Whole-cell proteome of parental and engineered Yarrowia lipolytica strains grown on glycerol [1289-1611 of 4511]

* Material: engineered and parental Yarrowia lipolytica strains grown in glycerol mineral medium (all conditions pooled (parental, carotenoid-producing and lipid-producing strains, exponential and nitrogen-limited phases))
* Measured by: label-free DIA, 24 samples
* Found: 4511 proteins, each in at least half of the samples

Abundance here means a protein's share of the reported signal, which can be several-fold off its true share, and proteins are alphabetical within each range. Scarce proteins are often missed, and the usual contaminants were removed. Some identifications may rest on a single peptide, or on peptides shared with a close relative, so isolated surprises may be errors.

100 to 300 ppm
gene,description
AIM24,
ATP6,
B0I71DRAFT_111808,Uncharacterized protein
B0I71DRAFT_118673,Glucose signaling factor 2-domain-containing protein
B0I71DRAFT_126412,Fe2OG dioxygenase domain-containing protein
B0I71DRAFT_126434,U3 small nucleolar RNA-associated protein 11
B0I71DRAFT_126513,Mannosyl-oligosaccharide glucosidase
B0I71DRAFT_126640,AP-1 complex subunit gamma
B0I71DRAFT_126932,Uncharacterized protein
B0I71DRAFT_127068,Small ribosomal subunit protein uS4m
B0I71DRAFT_127142,GTP cyclohydrolase 1 type 2/Nif3
B0I71DRAFT_127379,"3,4-dihydroxy-2-butanone 4-phosphate synthase"
B0I71DRAFT_127390,Programmed cell death protein 2
B0I71DRAFT_127542,NADP-dependent oxidoreductase domain-containing protein
B0I71DRAFT_127621,AP complex subunit beta
B0I71DRAFT_127635,DNA replication licensing factor MCM3
B0I71DRAFT_127670,Histidine phosphatase superfamily
B0I71DRAFT_127690,U3 small nucleolar RNA-associated protein 8
B0I71DRAFT_127853,Small ribosomal subunit protein bS18m
B0I71DRAFT_128220,Armadillo-type protein
B0I71DRAFT_128224,Dip2/Utp12 family-domain-containing protein
B0I71DRAFT_128635,Glycoside hydrolase superfamily
B0I71DRAFT_128798,"Metalloenzyme, LuxS/M16 peptidase-like protein"
B0I71DRAFT_128933,CRAL-TRIO domain-containing protein
B0I71DRAFT_129213,Low temperature viability protein
B0I71DRAFT_129328,"Aldehyde dehydrogenase 5, mitochondrial"
B0I71DRAFT_129669,"Sterol-4-alpha-carboxylate 3-dehydrogenase ERG26, decarboxylating"
B0I71DRAFT_129673,Cys/Met metabolism PLP-dependent enzyme-domain-containing protein
B0I71DRAFT_129682,CP-type G domain-containing protein
B0I71DRAFT_129884,Cell wall protein
B0I71DRAFT_130539,WKF domain-containing protein
B0I71DRAFT_130795,60S acidic ribosomal protein P1
B0I71DRAFT_131050,TauD/TfdA-like domain-containing protein
B0I71DRAFT_131130,Armadillo-type protein
B0I71DRAFT_131379,Large ribosomal subunit protein mL50
B0I71DRAFT_131626,Ribosomal RNA-processing protein 8
B0I71DRAFT_131712,Phospho-2-dehydro-3-deoxyheptonate aldolase
B0I71DRAFT_131772,ABC1 family-domain-containing protein
B0I71DRAFT_132088,Nuclear cap-binding protein subunit 2
B0I71DRAFT_132205,Serine/threonine-protein kinase SCH9
B0I71DRAFT_132335,P-loop containing nucleoside triphosphate hydrolase protein
B0I71DRAFT_132732,PITH domain-domain-containing protein
B0I71DRAFT_132745,Elongator complex protein 1
B0I71DRAFT_132763,Sas10 C-terminal domain-domain-containing protein
B0I71DRAFT_132939,Aspartic peptidase domain-containing protein
B0I71DRAFT_133170,Ribosome biogenesis protein NOP53
B0I71DRAFT_133178,aminodeoxychorismate synthase
B0I71DRAFT_133186,Sm protein F
B0I71DRAFT_133317,AB hydrolase-1 domain-containing protein
B0I71DRAFT_133703,Cornichon
B0I71DRAFT_133974,choline-phosphate cytidylyltransferase
B0I71DRAFT_134948,TBP-associated factor 12
B0I71DRAFT_135149,Armadillo-type protein
B0I71DRAFT_135188,D-lactate ferricytochrome C oxidoreductase
B0I71DRAFT_135485,Glutathione S-transferase
B0I71DRAFT_135733,Diphosphomevalonate decarboxylase
B0I71DRAFT_135766,Uncharacterized protein
B0I71DRAFT_136045,Proteasome regulatory subunit C-terminal-domain-containing protein
B0I71DRAFT_136154,Uncharacterized protein
B0I71DRAFT_136374,dynamin GTPase
B0I71DRAFT_136387,DUF221-domain-containing protein
B0I71DRAFT_136509,Uncharacterized protein
B0I71DRAFT_136887,AMP-activated protein kinase glycogen-binding domain-containing protein
B0I71DRAFT_136919,Methionine aminopeptidase
B0I71DRAFT_137086,DUF1774-domain-containing protein
B0I71DRAFT_141297,RING-type E3 ubiquitin transferase
B0I71DRAFT_14199,RRM domain-containing protein
B0I71DRAFT_15424,SNF2 family N-terminal domain-domain-containing protein
B0I71DRAFT_2486,DNA-directed RNA polymerase subunit
B0I71DRAFT_28681,Ribose-phosphate pyrophosphokinase 1
B0I71DRAFT_33555,Glycoside hydrolase superfamily
B0I71DRAFT_3567,GPN-loop GTPase
B0I71DRAFT_45818,Manganese/iron superoxide dismutase
B0I71DRAFT_80801,Large ribosomal subunit protein uL3m
B0I71DRAFT_92453,Proteasome subunit beta
B0I71DRAFT_9293,"fructose-2,6-bisphosphate 2-phosphatase"
BNA5,
CGR1,
FMN1,
FYV4,
NOG2,
PAN1,
PEX6,
SEY1,
SNF7,
YALI0_A13101g,YALI0A13101p
YALI0_B00924g,YALI0B00924p
YALI0_B06963g,Serine/threonine-protein phosphatase
YALI0_B20834g,YALI0B20834p
YALI0_C11055g,YALI0C11055p
YALI0_D02167g,YALI0D02167p
YALI0_D11132g,YALI0D11132p
YALI0_E35046g,YALI0E35046p
YALI1_E13428g,PhoD-like phosphatase domain-containing protein
YALI1_F32342g,HAD-like domain-containing protein

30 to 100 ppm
gene name,protein
APT1,
ATG26,
B0I71DRAFT_101473,Dihydrolipoamide acetyltransferase component of pyruvate dehydrogenase complex
B0I71DRAFT_112324,Alpha/Beta hydrolase protein
B0I71DRAFT_118623,Uncharacterized protein
B0I71DRAFT_12283,Regulator of chromosome condensation 1/beta-lactamase-inhibitor protein II
B0I71DRAFT_126189,Acyltransferase-domain-containing protein
B0I71DRAFT_126306,Serine/threonine-protein phosphatase 2A 56 kDa regulatory subunit
B0I71DRAFT_126476,Protein SDA1
B0I71DRAFT_126531,40S ribosomal protein S30
B0I71DRAFT_126617,Mitochondrial carrier domain-containing protein
B0I71DRAFT_126747,Uncharacterized protein
B0I71DRAFT_126792,Uncharacterized protein
B0I71DRAFT_126946,"5'-AMP-activated protein kinase beta subunit, interation domain-domain-containing protein"
B0I71DRAFT_126978,"Peptidase M24, structural domain-containing protein"
B0I71DRAFT_127151,N-acetyltransferase B complex non catalytic subunit-domain-containing protein
B0I71DRAFT_127228,Mitochondrial fission process protein 1
B0I71DRAFT_127231,SMP-30/Gluconolactonase/LRE-like region domain-containing protein
B0I71DRAFT_127448,Uncharacterized protein
B0I71DRAFT_127451,Replication factor C subunit 1
B0I71DRAFT_127518,Translation initiation factor eIF2B subunit epsilon
B0I71DRAFT_127564,Mitochondrial carrier domain-containing protein
B0I71DRAFT_127677,Cytosine deaminase
B0I71DRAFT_127812,FYVE zinc finger-domain-containing protein
B0I71DRAFT_127874,tRNA (guanine(26)-N(2))-dimethyltransferase
B0I71DRAFT_127923,Uncharacterized protein
B0I71DRAFT_128066,Signal recognition particle 9 kDa protein-domain-containing protein
B0I71DRAFT_128087,SAC3/GANP/Nin1/mts3/eIF-3 p25 family-domain-containing protein
B0I71DRAFT_128139,Chorismate mutase
B0I71DRAFT_128337,Protein BZZ1
B0I71DRAFT_128377,CAAX prenyl protease
B0I71DRAFT_128461,tRNA pseudouridine(32) synthase
B0I71DRAFT_128462,NMDA receptor-regulated protein 1-domain-containing protein
B0I71DRAFT_128494,Uncharacterized protein
B0I71DRAFT_128501,2-hydroxyacyl-CoA lyase
B0I71DRAFT_128547,General negative regulator of transcription subunit
B0I71DRAFT_128572,Dolichyl-phosphate-mannose--protein mannosyltransferase
B0I71DRAFT_128637,Calmodulin
B0I71DRAFT_128672,ADF-H domain-containing protein
B0I71DRAFT_128894,Tropomyosin
B0I71DRAFT_128957,Actin interacting protein 3-domain-containing protein
B0I71DRAFT_129005,precorrin-2 dehydrogenase
B0I71DRAFT_129015,AMP deaminase
B0I71DRAFT_129098,methylcrotonoyl-CoA carboxylase
B0I71DRAFT_129122,Uncharacterized protein
B0I71DRAFT_129290,S-adenosyl-L-methionine-dependent methyltransferase
B0I71DRAFT_129295,Mitochondrial ribosomal protein L27-domain-containing protein
B0I71DRAFT_129318,AMP-activated protein kinase glycogen-binding domain-containing protein
B0I71DRAFT_129738,Large ribosomal subunit protein bL32m
B0I71DRAFT_129888,Ubiquitin fusion degradation protein UFD1-domain-containing protein
B0I71DRAFT_129979,Mitochondrial 37S ribosomal protein MRPS16
B0I71DRAFT_130129,HotDog domain-containing protein
B0I71DRAFT_130334,Large ribosomal subunit protein bL21m
B0I71DRAFT_130370,"DNA-directed RNA polymerases I, II, and III subunit RPABC3"
B0I71DRAFT_130554,Delta(24(24(1)))-sterol reductase
B0I71DRAFT_130571,Uncharacterized protein
B0I71DRAFT_130648,Amino acid permease/ SLC12A domain-containing protein
B0I71DRAFT_130666,Uncharacterized protein
B0I71DRAFT_130686,P-loop containing nucleoside triphosphate hydrolase protein
B0I71DRAFT_130732,Uncharacterized protein
B0I71DRAFT_130762,Enoyl reductase (ER) domain-containing protein
B0I71DRAFT_130804,P-loop containing nucleoside triphosphate hydrolase protein
B0I71DRAFT_130831,WD40-repeat-containing domain protein
B0I71DRAFT_130892,Uncharacterized protein
B0I71DRAFT_130951,Phosphatase 2C-like domain-containing protein
B0I71DRAFT_131118,KRI1-like family C-terminal-domain-containing protein
B0I71DRAFT_131189,Plus3 domain-containing protein
B0I71DRAFT_131283,Sec1-like protein
B0I71DRAFT_131373,"ATP synthase subunit delta, mitochondrial"
B0I71DRAFT_131394,"37S ribosomal protein MRP2, mitochondrial"
B0I71DRAFT_131432,ATP-NAD kinase-like domain-containing protein
B0I71DRAFT_131714,DOCKER domain-containing protein
B0I71DRAFT_131723,Small ribosomal subunit protein uS19m
B0I71DRAFT_132000,2-oxoisovalerate dehydrogenase subunit alpha
B0I71DRAFT_132119,HotDog domain-containing protein
B0I71DRAFT_132148,Uncharacterized protein
B0I71DRAFT_132541,Enoyl reductase (ER) domain-containing protein
B0I71DRAFT_132579,RING-type domain-containing protein
B0I71DRAFT_132764,Pre-rRNA-processing protein RIX1
B0I71DRAFT_132843,NADP-dependent oxidoreductase domain-containing protein
B0I71DRAFT_132890,Actin-related protein 2/3 complex subunit 5
B0I71DRAFT_132919,Uncharacterized protein
B0I71DRAFT_132945,Leo1-like protein-domain-containing protein
B0I71DRAFT_133094,Ribosomal protein L1-like protein
B0I71DRAFT_133154,ATP-dependent RNA helicase
B0I71DRAFT_133228,Histidinol-phosphatase
B0I71DRAFT_133513,Elongation of fatty acids protein
B0I71DRAFT_133519,Pal1 cell morphology protein-domain-containing protein
B0I71DRAFT_133578,ribose-phosphate diphosphokinase
B0I71DRAFT_133628,Nucleolar protein 12-domain-containing protein
B0I71DRAFT_133724,Ubiquitin carboxyl-terminal hydrolase
B0I71DRAFT_133837,UBA domain-containing protein
B0I71DRAFT_133850,Mitochondrial-processing peptidase subunit alpha
B0I71DRAFT_133868,"37S ribosomal protein YMR-31, mitochondrial"
B0I71DRAFT_133883,Bromodomain-containing protein
B0I71DRAFT_133928,MMS19 nucleotide excision repair protein
B0I71DRAFT_134050,Small ribosomal subunit protein uS13m
B0I71DRAFT_134052,Glucosidase II subunit alpha
B0I71DRAFT_134099,phosphoadenylyl-sulfate reductase (thioredoxin)
B0I71DRAFT_134199,Transcription initiation factor TFIID subunit 4
B0I71DRAFT_134426,DUF202 domain-containing protein
B0I71DRAFT_134735,Alcohol dehydrogenase
B0I71DRAFT_134757,Riboflavin synthase
B0I71DRAFT_134812,WD40-repeat-containing domain protein
B0I71DRAFT_134880,U3 small nucleolar RNA-associated protein 22
B0I71DRAFT_134881,SH3 domain-containing protein
B0I71DRAFT_134933,Glucosidase 2 subunit beta
B0I71DRAFT_134942,serine C-palmitoyltransferase
B0I71DRAFT_134970,Dolichyl-diphosphooligosaccharide--protein glycosyltransferase subunit WBP1
B0I71DRAFT_135229,60Kd inner membrane protein-domain-containing protein
B0I71DRAFT_135310,Uncharacterized protein
B0I71DRAFT_135321,GTP-binding protein
B0I71DRAFT_135382,Uncharacterized protein
B0I71DRAFT_135450,Aspartokinase
B0I71DRAFT_135720,Ubiquinol-cytochrome C chaperone-domain-containing protein
B0I71DRAFT_135746,Mitochondrial carrier domain-containing protein
B0I71DRAFT_136155,S-adenosyl-L-methionine-dependent methyltransferase
B0I71DRAFT_136165,VID27 cytoplasmic protein-domain-containing protein
B0I71DRAFT_136396,EF-hand domain-containing protein
B0I71DRAFT_136414,Frag1/DRAM/Sfk1 family-domain-containing protein
B0I71DRAFT_136494,Serine aminopeptidase S33 domain-containing protein
B0I71DRAFT_136577,Scd6-like Sm domain-domain-containing protein
B0I71DRAFT_136656,Large ribosomal subunit protein mL43
B0I71DRAFT_136711,FAD dependent oxidoreductase domain-containing protein
B0I71DRAFT_136760,OPT oligopeptide transporter protein-domain-containing protein
B0I71DRAFT_136766,tRNA (uracil(54)-C(5))-methyltransferase
B0I71DRAFT_137068,Ribosome production factor 2 homolog
B0I71DRAFT_137235,Utp14 protein-domain-containing protein
B0I71DRAFT_137344,ribonuclease Z
B0I71DRAFT_146831,Alpha/Beta hydrolase protein
B0I71DRAFT_15159,Serine/threonine-protein phosphatase
B0I71DRAFT_155900,Acyl carrier protein
B0I71DRAFT_157787,Uncharacterized protein
B0I71DRAFT_162657,P-loop containing nucleoside triphosphate hydrolase protein
B0I71DRAFT_163235,Catalase T
B0I71DRAFT_165000,"Nucleolar protein,Nop52-domain-containing protein"
B0I71DRAFT_173559,Surfeit locus protein 6-domain-containing protein
B0I71DRAFT_23839,BAR domain-domain-containing protein
B0I71DRAFT_29404,Small ribosomal subunit protein mS37
B0I71DRAFT_31059,Fe2OG dioxygenase domain-containing protein
B0I71DRAFT_35293,Folylpolyglutamate synthase
B0I71DRAFT_3836,MICOS complex subunit MIC12
B0I71DRAFT_39962,ADP-ribosylation factor family-domain-containing protein
B0I71DRAFT_43684,CinA C-terminal domain-containing protein
B0I71DRAFT_43785,ANTH domain-domain-containing protein
B0I71DRAFT_45931,Sidoreflexin
B0I71DRAFT_7009,PRA1 family protein
B0I71DRAFT_76838,PSP1 C-terminal conserved region-domain-containing protein
B0I71DRAFT_82662,Phosphoribosylglycinamide formyltransferase
B0I71DRAFT_8388,Ribosomal RNA-processing protein 43
B0I71DRAFT_85130,Ras family-domain-containing protein
B0I71DRAFT_86743,Thioredoxin-like protein
B0I71DRAFT_89920,Cytochrome c oxidase
B0I71DRAFT_91826,Heterokaryon incompatibility protein Het-C-domain-containing protein
B0I71DRAFT_92573,Manganese-transporting ATPase 1
B0I71DRAFT_95128,Nucleotide-diphospho-sugar transferase
B0I71DRAFT_95500,Uncharacterized protein
B0I71DRAFT_95682,HECT-type E3 ubiquitin transferase
B0I71DRAFT_9651,Transcriptional regulator TACO1-like protein
B0I71DRAFT_99105,SNF2 family N-terminal domain-domain-containing protein
BEM1,
BOS1,
BRO1,
CCS1,
CHO2,
COQ5,
DBP7,
DRS1,
DYS1,
EFM7,
EXG1,
FYV7,
HAT1,
HAT2,
LOS1,
NAT10,
NMT1,
NOP12,
PAM17,
PBN1,
POB3,
POX1,
POX3,
PSD1,
RNA14,
rps3,
RSM25,
SFH5,
SNX41,
SPT16,
SWC4,
TAY1,
TPS1,
TSC10,
UBC12,
YALI0B20570g,KNR4/SMI1 homolog
YALI0C01133g,Vacuolar membrane protease
YALI0F16005g,Eukaryotic translation initiation factor 3 subunit H
YALI0_A05159g,YALI0A05159p
YALI0_A09108g,YALI0A09108p
YALI0_A16291g,YALI0A16291p
YALI0_A17314g,peptidylprolyl isomerase
YALI0_B10065g,U3 small nucleolar ribonucleoprotein protein MPP10
YALI0_B11770g,YALI0B11770p
YALI0_B16808g,YALI0B16808p
YALI0_C00957g,YALI0C00957p
YALI0_C01221g,YALI0C01221p
YALI0_C12918g,Holocytochrome c-type synthase
YALI0_D06974g,hydroxyacylglutathione hydrolase
YALI0_E04092g,YALI0E04092p
YALI0_E14707g,YALI0E14707p
YALI0_E34309g,Signal recognition particle subunit SRP72
YALI0_F06791g,Vacuolar protein sorting-associated protein
YALI0_F10032g,YALI0F10032p
YALI0_F11869g,YALI0F11869p
YALI0_F27885g,YALI0F27885p
YALI0_F31845g,YALI0F31845p
YALI1_A01602g,uroporphyrinogen-III C-methyltransferase
YALI1_A08729g,PH domain-containing protein
YALI1_A18286g,mRNA export factor MEX67
YALI1_A22157g,Uncharacterized protein
YALI1_B00675g,"Polyadenylate-binding protein, cytoplasmic and nuclear"
YALI1_C00841g,Metallo-beta-lactamase domain-containing protein
YALI1_D17795g,NADH:ubiquinone oxidoreductase intermediate-associated protein 30 domain-containing protein
YALI1_D18770g,CCAAT-binding factor domain-containing protein
YALI1_D33941g,Uncharacterized protein
YALI1_E03320g,Uncharacterized protein
YALI1_F17265g,Uncharacterized protein